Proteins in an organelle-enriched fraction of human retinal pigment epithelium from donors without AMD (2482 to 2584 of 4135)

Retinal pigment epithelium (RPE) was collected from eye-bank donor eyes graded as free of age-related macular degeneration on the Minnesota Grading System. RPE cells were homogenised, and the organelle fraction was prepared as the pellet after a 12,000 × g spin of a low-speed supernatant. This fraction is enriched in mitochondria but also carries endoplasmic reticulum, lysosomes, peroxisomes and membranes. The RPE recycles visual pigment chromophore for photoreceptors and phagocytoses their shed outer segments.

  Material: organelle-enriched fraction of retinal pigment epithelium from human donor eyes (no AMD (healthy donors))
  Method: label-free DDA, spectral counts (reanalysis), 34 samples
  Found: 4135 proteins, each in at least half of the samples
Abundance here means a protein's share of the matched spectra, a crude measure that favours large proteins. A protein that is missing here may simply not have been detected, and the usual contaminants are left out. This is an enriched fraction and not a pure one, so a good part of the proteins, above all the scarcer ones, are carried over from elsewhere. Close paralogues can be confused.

{"rank": 2482, "symbol": "MTMR14", "protein id": "Q8NCE2", "name": "Phosphatidylinositol-3,5-bisphosphate 3-phosphatase MTMR14", "amount (ppm)": 79, "seen in": "33/34", "usual location": "cytoplasm"}
{"rank": 2483, "symbol": "FUCA2", "protein id": "Q9BTY2", "name": "Plasma alpha-L-fucosidase", "amount (ppm)": 79, "seen in": "32/34", "usual location": "secreted"}
{"rank": 2484, "symbol": "ICMT", "protein id": "O60725", "name": "Protein-S-isoprenylcysteine O-methyltransferase", "amount (ppm)": 79, "seen in": "34/34", "usual location": "endoplasmic reticulum"}
{"rank": 2485, "symbol": "ALYREF", "protein id": "Q86V81", "name": "THO complex subunit 4", "amount (ppm)": 79, "seen in": "30/34", "usual location": "nucleus and cytoplasm"}
{"rank": 2486, "symbol": "GGCX", "protein id": "P38435", "name": "Vitamin K-dependent gamma-carboxylase", "amount (ppm)": 79, "seen in": "34/34", "usual location": "endoplasmic reticulum"}
{"rank": 2487, "symbol": "CASKIN1", "protein id": "Q8WXD9", "name": "Caskin-1", "amount (ppm)": 79, "seen in": "31/34", "usual location": "cytoplasm"}
{"rank": 2488, "symbol": "RIDA", "protein id": "P52758", "name": "2-iminobutanoate/2-iminopropanoate deaminase", "amount (ppm)": 79, "seen in": "34/34", "usual location": "cytoplasm and nucleus"}
{"rank": 2489, "symbol": "NCAM1", "protein id": "P13591", "name": "Neural cell adhesion molecule 1", "amount (ppm)": 79, "seen in": "23/34", "usual location": "cell membrane and secreted"}
{"rank": 2490, "symbol": "CD320", "protein id": "Q9NPF0", "name": "CD320 antigen", "amount (ppm)": 79, "seen in": "34/34", "usual location": "cell membrane"}
{"rank": 2491, "symbol": "SF3A3", "protein id": "Q12874", "name": "Splicing factor 3A subunit 3", "amount (ppm)": 79, "seen in": "34/34", "usual location": "nucleus"}
{"rank": 2492, "symbol": "PARS2", "protein id": "Q7L3T8", "name": "Probable proline--tRNA ligase, mitochondrial", "amount (ppm)": 79, "seen in": "34/34", "usual location": "mitochondrion"}
{"rank": 2493, "symbol": "TTC21B", "protein id": "Q7Z4L5", "name": "Tetratricopeptide repeat protein 21B", "amount (ppm)": 79, "seen in": "32/34", "usual location": "cytoplasm and cytoskeleton"}
{"rank": 2494, "symbol": "AP5Z1", "protein id": "O43299", "name": "AP-5 complex subunit zeta-1", "amount (ppm)": 79, "seen in": "31/34", "usual location": "cytoplasm and nucleus"}
{"rank": 2495, "symbol": "TBRG4", "protein id": "Q969Z0", "name": "FAST kinase domain-containing protein 4", "amount (ppm)": 78, "seen in": "32/34", "usual location": "mitochondrion"}
{"rank": 2496, "symbol": "GUK1", "protein id": "Q16774", "name": "Guanylate kinase", "amount (ppm)": 78, "seen in": "32/34", "usual location": "photoreceptor inner segment and cytoplasm"}
{"rank": 2497, "symbol": "HSD17B2", "protein id": "P37059", "name": "17-beta-hydroxysteroid dehydrogenase type 2", "amount (ppm)": 78, "seen in": "25/34", "usual location": "endoplasmic reticulum"}
{"rank": 2498, "symbol": "NUP205", "protein id": "Q92621", "name": "Nuclear pore complex protein Nup205", "amount (ppm)": 78, "seen in": "32/34", "usual location": "nucleus and nuclear pore complex"}
{"rank": 2499, "symbol": "SRCIN1", "protein id": "Q9C0H9", "name": "SRC kinase signaling inhibitor 1", "amount (ppm)": 78, "seen in": "27/34", "usual location": "cytoplasm and cytoskeleton"}
{"rank": 2500, "symbol": "SNRPD3", "protein id": "P62318", "name": "Small nuclear ribonucleoprotein Sm D3", "amount (ppm)": 78, "seen in": "34/34", "usual location": "cytoplasm and cytosol"}
{"rank": 2501, "symbol": "GART", "protein id": "P22102", "name": "Trifunctional purine biosynthetic protein adenosine-3", "amount (ppm)": 78, "seen in": "34/34", "usual location": ""}
{"rank": 2502, "symbol": "UQCC1", "protein id": "Q9NVA1", "name": "Ubiquinol-cytochrome c reductase complex assembly factor 1", "amount (ppm)": 78, "seen in": "34/34", "usual location": "mitochondrion and cytoplasmic vesicle"}
{"rank": 2503, "symbol": "SYNM", "protein id": "O15061", "name": "Synemin", "amount (ppm)": 78, "seen in": "25/34", "usual location": "cytoplasm and cytoskeleton"}
{"rank": 2504, "symbol": "ARFRP1", "protein id": "Q13795", "name": "ADP-ribosylation factor-related protein 1", "amount (ppm)": 78, "seen in": "34/34", "usual location": "Golgi"}
{"rank": 2505, "symbol": "NUP214", "protein id": "P35658", "name": "Nuclear pore complex protein Nup214", "amount (ppm)": 78, "seen in": "33/34", "usual location": "nucleus and nuclear pore complex"}
{"rank": 2506, "symbol": "PIGG", "protein id": "Q5H8A4", "name": "GPI ethanolamine phosphate transferase 2, catalytic subunit", "amount (ppm)": 78, "seen in": "32/34", "usual location": "endoplasmic reticulum"}
{"rank": 2507, "symbol": "GOSR1", "protein id": "O95249", "name": "Golgi SNAP receptor complex member 1", "amount (ppm)": 77, "seen in": "34/34", "usual location": "Golgi"}
{"rank": 2508, "symbol": "GCLC", "protein id": "P48506", "name": "Glutamate--cysteine ligase catalytic subunit", "amount (ppm)": 77, "seen in": "33/34", "usual location": ""}
{"rank": 2509, "symbol": "PANK4", "protein id": "Q9NVE7", "name": "4'-phosphopantetheine phosphatase", "amount (ppm)": 77, "seen in": "25/34", "usual location": "cytoplasm"}
{"rank": 2510, "symbol": "CAPNS1", "protein id": "P04632", "name": "Calpain small subunit 1", "amount (ppm)": 77, "seen in": "34/34", "usual location": "cytoplasm and cell membrane"}
{"rank": 2511, "symbol": "EIF4H", "protein id": "Q15056", "name": "Eukaryotic translation initiation factor 4H", "amount (ppm)": 77, "seen in": "34/34", "usual location": "cytoplasm and perinuclear region"}
{"rank": 2512, "symbol": "SUPV3L1", "protein id": "Q8IYB8", "name": "ATP-dependent RNA helicase SUPV3L1, mitochondrial", "amount (ppm)": 77, "seen in": "31/34", "usual location": "nucleus and mitochondrion"}
{"rank": 2513, "symbol": "ALG14", "protein id": "Q96F25", "name": "UDP-N-acetylglucosamine transferase subunit ALG14", "amount (ppm)": 77, "seen in": "33/34", "usual location": "endoplasmic reticulum"}
{"rank": 2514, "symbol": "GIT2", "protein id": "Q14161", "name": "ARF GTPase-activating protein GIT2", "amount (ppm)": 77, "seen in": "30/34", "usual location": ""}
{"rank": 2515, "symbol": "MTMR10", "protein id": "Q9NXD2", "name": "Myotubularin-related protein 10", "amount (ppm)": 77, "seen in": "33/34", "usual location": ""}
{"rank": 2516, "symbol": "MRPS18B", "protein id": "Q9Y676", "name": "Small ribosomal subunit protein mS40", "amount (ppm)": 77, "seen in": "33/34", "usual location": "mitochondrion"}
{"rank": 2517, "symbol": "EIF4A2", "protein id": "Q14240", "name": "Eukaryotic initiation factor 4A-II", "amount (ppm)": 77, "seen in": "33/34", "usual location": ""}
{"rank": 2518, "symbol": "UBE2V1", "protein id": "Q13404", "name": "Ubiquitin-conjugating enzyme E2 variant 1", "amount (ppm)": 77, "seen in": "32/34", "usual location": "nucleus"}
{"rank": 2519, "symbol": "SLC13A3", "protein id": "Q8WWT9", "name": "Na(+)/dicarboxylate cotransporter 3", "amount (ppm)": 77, "seen in": "32/34", "usual location": "cell membrane"}
{"rank": 2520, "symbol": "SPTLC2", "protein id": "O15270", "name": "Serine palmitoyltransferase 2", "amount (ppm)": 77, "seen in": "34/34", "usual location": "endoplasmic reticulum"}
{"rank": 2521, "symbol": "POLDIP2", "protein id": "Q9Y2S7", "name": "Polymerase delta-interacting protein 2", "amount (ppm)": 77, "seen in": "32/34", "usual location": "mitochondrion and nucleus"}
{"rank": 2522, "symbol": "NAT14", "protein id": "Q8WUY8", "name": "Probable N-acetyltransferase 14", "amount (ppm)": 77, "seen in": "34/34", "usual location": "membrane"}
{"rank": 2523, "symbol": "TMEM63B", "protein id": "Q5T3F8", "name": "Mechanosensitive cation channel TMEM63B", "amount (ppm)": 77, "seen in": "34/34", "usual location": "cell membrane and endoplasmic reticulum"}
{"rank": 2524, "symbol": "GSTM1", "protein id": "P09488", "name": "Glutathione S-transferase Mu 1", "amount (ppm)": 76, "seen in": "26/34", "usual location": "cytoplasm"}
{"rank": 2525, "symbol": "ELOB", "protein id": "Q15370", "name": "Elongin-B", "amount (ppm)": 76, "seen in": "34/34", "usual location": "nucleus"}
{"rank": 2526, "symbol": "TAOK2", "protein id": "Q9UL54", "name": "Serine/threonine-protein kinase TAO2", "amount (ppm)": 76, "seen in": "32/34", "usual location": "cytoplasmic vesicle membrane and cytoplasm"}
{"rank": 2527, "symbol": "COQ5", "protein id": "Q5HYK3", "name": "2-methoxy-6-polyprenyl-1,4-benzoquinol methylase, mitochondrial", "amount (ppm)": 76, "seen in": "31/34", "usual location": "mitochondrion"}
{"rank": 2528, "symbol": "NDUFAF1", "protein id": "Q9Y375", "name": "Complex I intermediate-associated protein 30, mitochondrial", "amount (ppm)": 76, "seen in": "33/34", "usual location": "mitochondrion"}
{"rank": 2529, "symbol": "STX17", "protein id": "P56962", "name": "Syntaxin-17", "amount (ppm)": 76, "seen in": "33/34", "usual location": "endoplasmic reticulum and smooth endoplasmic reticulum membrane"}
{"rank": 2530, "symbol": "POMGNT1", "protein id": "Q8WZA1", "name": "Protein O-linked-mannose beta-1,2-N-acetylglucosaminyltransferase 1", "amount (ppm)": 76, "seen in": "30/34", "usual location": "Golgi"}
{"rank": 2531, "symbol": "COMMD10", "protein id": "Q9Y6G5", "name": "COMM domain-containing protein 10", "amount (ppm)": 76, "seen in": "34/34", "usual location": "cytoplasm and nucleus"}
{"rank": 2532, "symbol": "RGS9", "protein id": "O75916", "name": "Regulator of G-protein signaling 9", "amount (ppm)": 76, "seen in": "26/34", "usual location": "membrane"}
{"rank": 2533, "symbol": "OMA1", "protein id": "Q96E52", "name": "Metalloendopeptidase OMA1, mitochondrial", "amount (ppm)": 76, "seen in": "31/34", "usual location": "mitochondrion"}
{"rank": 2534, "symbol": "DNAJC7", "protein id": "Q99615", "name": "DnaJ homolog subfamily C member 7", "amount (ppm)": 76, "seen in": "33/34", "usual location": "cytoplasm and nucleus"}
{"rank": 2535, "symbol": "AKR1B1", "protein id": "P15121", "name": "Aldo-keto reductase family 1 member B1", "amount (ppm)": 76, "seen in": "25/34", "usual location": "cytoplasm"}
{"rank": 2536, "symbol": "MAP4K4", "protein id": "O95819", "name": "Mitogen-activated protein kinase kinase kinase kinase 4", "amount (ppm)": 76, "seen in": "34/34", "usual location": "cytoplasm"}
{"rank": 2537, "symbol": "SMPD1", "protein id": "P17405", "name": "Sphingomyelin phosphodiesterase", "amount (ppm)": 76, "seen in": "34/34", "usual location": "lysosome and lipid droplet"}
{"rank": 2538, "symbol": "COQ8A", "protein id": "Q8NI60", "name": "Atypical kinase COQ8A, mitochondrial", "amount (ppm)": 76, "seen in": "31/34", "usual location": "mitochondrion"}
{"rank": 2539, "symbol": "TMEM97", "protein id": "Q5BJF2", "name": "Sigma intracellular receptor 2", "amount (ppm)": 76, "seen in": "33/34", "usual location": "rough endoplasmic reticulum membrane and nucleus"}
{"rank": 2540, "symbol": "RPL22", "protein id": "P35268", "name": "Large ribosomal subunit protein eL22", "amount (ppm)": 76, "seen in": "34/34", "usual location": "cytoplasm"}
{"rank": 2541, "symbol": "FMR1", "protein id": "Q06787", "name": "Fragile X messenger ribonucleoprotein 1", "amount (ppm)": 76, "seen in": "32/34", "usual location": "cytoplasm and cytoplasmic ribonucleoprotein granule"}
{"rank": 2542, "symbol": "PPIF", "protein id": "P30405", "name": "Peptidyl-prolyl cis-trans isomerase F, mitochondrial", "amount (ppm)": 76, "seen in": "32/34", "usual location": "mitochondrion"}
{"rank": 2543, "symbol": "HTT", "protein id": "P42858", "name": "Huntingtin", "amount (ppm)": 76, "seen in": "31/34", "usual location": "cytoplasm and nucleus"}
{"rank": 2544, "symbol": "WDR48", "protein id": "Q8TAF3", "name": "WD repeat-containing protein 48", "amount (ppm)": 76, "seen in": "34/34", "usual location": "nucleus and cytoplasm"}
{"rank": 2545, "symbol": "RS1", "protein id": "O15537", "name": "Retinoschisin", "amount (ppm)": 76, "seen in": "30/34", "usual location": "secreted and cell membrane"}
{"rank": 2546, "symbol": "LRCH3", "protein id": "Q96II8", "name": "DISP complex protein LRCH3", "amount (ppm)": 75, "seen in": "32/34", "usual location": "cytoplasm"}
{"rank": 2547, "symbol": "VAMP3", "protein id": "Q15836", "name": "Vesicle-associated membrane protein 3", "amount (ppm)": 75, "seen in": "34/34", "usual location": "early endosome membrane and recycling endosome membrane"}
{"rank": 2548, "symbol": "UACA", "protein id": "Q9BZF9", "name": "Uveal autoantigen with coiled-coil domains and ankyrin repeats", "amount (ppm)": 75, "seen in": "30/34", "usual location": "nucleus and cytoplasm"}
{"rank": 2549, "symbol": "NUP133", "protein id": "Q8WUM0", "name": "Nuclear pore complex protein Nup133", "amount (ppm)": 75, "seen in": "30/34", "usual location": "nucleus and nuclear pore complex"}
{"rank": 2550, "symbol": "PPP2R2A", "protein id": "P63151", "name": "Serine/threonine-protein phosphatase 2A 55 kDa regulatory subunit B alpha isoform", "amount (ppm)": 75, "seen in": "31/34", "usual location": ""}
{"rank": 2551, "symbol": "TPR", "protein id": "P12270", "name": "Nucleoprotein TPR", "amount (ppm)": 75, "seen in": "24/34", "usual location": "nucleus and nuclear pore complex"}
{"rank": 2552, "symbol": "TXN", "protein id": "P10599", "name": "Thioredoxin", "amount (ppm)": 75, "seen in": "34/34", "usual location": "nucleus and cytoplasm"}
{"rank": 2553, "symbol": "CRYL1", "protein id": "Q9Y2S2", "name": "Lambda-crystallin homolog", "amount (ppm)": 75, "seen in": "31/34", "usual location": "cytoplasm"}
{"rank": 2554, "symbol": "CUX1", "protein id": "Q13948", "name": "Protein CASP", "amount (ppm)": 75, "seen in": "29/34", "usual location": "Golgi"}
{"rank": 2555, "symbol": "EIF3I", "protein id": "Q13347", "name": "Eukaryotic translation initiation factor 3 subunit I", "amount (ppm)": 75, "seen in": "31/34", "usual location": "cytoplasm"}
{"rank": 2556, "symbol": "NF1", "protein id": "P21359", "name": "Neurofibromin", "amount (ppm)": 75, "seen in": "28/34", "usual location": "nucleus and nucleolus"}
{"rank": 2557, "symbol": "NUBP2", "protein id": "Q9Y5Y2", "name": "Cytosolic Fe-S cluster assembly factor NUBP2", "amount (ppm)": 75, "seen in": "33/34", "usual location": "nucleus and cytoplasm"}
{"rank": 2558, "symbol": "COMTD1", "protein id": "Q86VU5", "name": "Catechol O-methyltransferase domain-containing protein 1", "amount (ppm)": 75, "seen in": "34/34", "usual location": "membrane"}
{"rank": 2559, "symbol": "HS1BP3", "protein id": "Q53T59", "name": "HCLS1-binding protein 3", "amount (ppm)": 75, "seen in": "23/34", "usual location": ""}
{"rank": 2560, "symbol": "CD82", "protein id": "P27701", "name": "CD82 antigen", "amount (ppm)": 75, "seen in": "32/34", "usual location": "cell membrane and cytoplasmic vesicle"}
{"rank": 2561, "symbol": "RPL35A", "protein id": "P18077", "name": "Large ribosomal subunit protein eL33", "amount (ppm)": 75, "seen in": "34/34", "usual location": "cytoplasm"}
{"rank": 2562, "symbol": "STUB1", "protein id": "Q9UNE7", "name": "E3 ubiquitin-protein ligase CHIP", "amount (ppm)": 75, "seen in": "33/34", "usual location": "cytoplasm and nucleus"}
{"rank": 2563, "symbol": "VTA1", "protein id": "Q9NP79", "name": "Vacuolar protein sorting-associated protein VTA1 homolog", "amount (ppm)": 75, "seen in": "34/34", "usual location": "cytoplasm and endosome membrane"}
{"rank": 2564, "symbol": "VEPH1", "protein id": "Q14D04", "name": "Ventricular zone-expressed PH domain-containing protein homolog 1", "amount (ppm)": 75, "seen in": "29/34", "usual location": "cell membrane"}
{"rank": 2565, "symbol": "PITPNC1", "protein id": "Q9UKF7", "name": "Cytoplasmic phosphatidylinositol transfer protein 1", "amount (ppm)": 75, "seen in": "33/34", "usual location": "cytoplasm"}
{"rank": 2566, "symbol": "CSF1R", "protein id": "P07333", "name": "Macrophage colony-stimulating factor 1 receptor", "amount (ppm)": 75, "seen in": "27/34", "usual location": "cell membrane"}
{"rank": 2567, "symbol": "SDF4", "protein id": "Q9BRK5", "name": "45 kDa calcium-binding protein", "amount (ppm)": 75, "seen in": "30/34", "usual location": "Golgi and cytoplasm"}
{"rank": 2568, "symbol": "RTCA", "protein id": "O00442", "name": "RNA 3'-terminal phosphate cyclase", "amount (ppm)": 75, "seen in": "29/34", "usual location": "nucleus and nucleoplasm"}
{"rank": 2569, "symbol": "COPS2", "protein id": "P61201", "name": "COP9 signalosome complex subunit 2", "amount (ppm)": 75, "seen in": "33/34", "usual location": "cytoplasm and nucleus"}
{"rank": 2570, "symbol": "CSNK2B", "protein id": "P67870", "name": "Casein kinase II subunit beta", "amount (ppm)": 75, "seen in": "32/34", "usual location": "nucleus"}
{"rank": 2571, "symbol": "PADI2", "protein id": "Q9Y2J8", "name": "Protein-arginine deiminase type-2", "amount (ppm)": 74, "seen in": "31/34", "usual location": "cytoplasm"}
{"rank": 2572, "symbol": "ANP32A", "protein id": "P39687", "name": "Acidic leucine-rich nuclear phosphoprotein 32 family member A", "amount (ppm)": 74, "seen in": "34/34", "usual location": "nucleus and cytoplasm"}
{"rank": 2573, "symbol": "TBC1D14", "protein id": "Q9P2M4", "name": "TBC1 domain family member 14", "amount (ppm)": 74, "seen in": "29/34", "usual location": "Golgi"}
{"rank": 2574, "symbol": "TMEM209", "protein id": "Q96SK2", "name": "Transmembrane protein 209", "amount (ppm)": 74, "seen in": "32/34", "usual location": "membrane and nucleus"}
{"rank": 2575, "symbol": "PDCD10", "protein id": "Q9BUL8", "name": "Programmed cell death protein 10", "amount (ppm)": 74, "seen in": "33/34", "usual location": "cytoplasm and Golgi"}
{"rank": 2576, "symbol": "KHSRP", "protein id": "Q92945", "name": "Far upstream element-binding protein 2", "amount (ppm)": 74, "seen in": "33/34", "usual location": "nucleus and cytoplasm"}
{"rank": 2577, "symbol": "ABLIM1", "protein id": "O14639", "name": "Actin-binding LIM protein 1", "amount (ppm)": 74, "seen in": "24/34", "usual location": "cytoplasm and cytoskeleton"}
{"rank": 2578, "symbol": "CANT1", "protein id": "Q8WVQ1", "name": "Soluble calcium-activated nucleotidase 1", "amount (ppm)": 74, "seen in": "31/34", "usual location": "endoplasmic reticulum and Golgi"}
{"rank": 2579, "symbol": "KRIT1", "protein id": "O00522", "name": "Krev interaction trapped protein 1", "amount (ppm)": 74, "seen in": "31/34", "usual location": "cytoplasm and cytoskeleton"}
{"rank": 2580, "symbol": "NADK2", "protein id": "Q4G0N4", "name": "NAD kinase 2, mitochondrial", "amount (ppm)": 74, "seen in": "31/34", "usual location": "mitochondrion"}
{"rank": 2581, "symbol": "OGA", "protein id": "O60502", "name": "Protein O-GlcNAcase", "amount (ppm)": 74, "seen in": "27/34", "usual location": "nucleus and cytoplasm"}
{"rank": 2582, "symbol": "COPS3", "protein id": "Q9UNS2", "name": "COP9 signalosome complex subunit 3", "amount (ppm)": 74, "seen in": "34/34", "usual location": "cytoplasm and nucleus"}
{"rank": 2583, "symbol": "CARMIL1", "protein id": "Q5VZK9", "name": "F-actin-uncapping protein LRRC16A", "amount (ppm)": 73, "seen in": "32/34", "usual location": "cytoplasm and cytoskeleton"}
{"rank": 2584, "symbol": "PGS1", "protein id": "Q32NB8", "name": "CDP-diacylglycerol--glycerol-3-phosphate 3-phosphatidyltransferase, mitochondrial", "amount (ppm)": 73, "seen in": "34/34", "usual location": "mitochondrion"}